# Arabidopsis thaliana JAL9 (Jacalin-related lectin 9)

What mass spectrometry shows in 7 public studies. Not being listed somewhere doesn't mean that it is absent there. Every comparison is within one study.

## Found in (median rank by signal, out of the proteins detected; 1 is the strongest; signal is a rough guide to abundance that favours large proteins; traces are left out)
root: #2100 of 7100 (4 studies, 1100 to 4300)
seedling: #4100 of 6200 (2 studies, 4000 to 4300)

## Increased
nitrogen starvation vs control with nitrogen [Arabidopsis thaliana Col-0 plants]: 3.8-fold (n=4)
nitrogen starvation vs control with nitrogen, in atg5 knockout [Arabidopsis thaliana plants]: 4.8-fold (n=4)
nitrogen starvation vs control with nitrogen, in atg7 knockout [Arabidopsis thaliana plants]: 180-fold (n=4)
nitrogen starvation vs control with nitrogen, in atg8 nine-gene mutant [Arabidopsis thaliana plants]: 9.3-fold (n=4)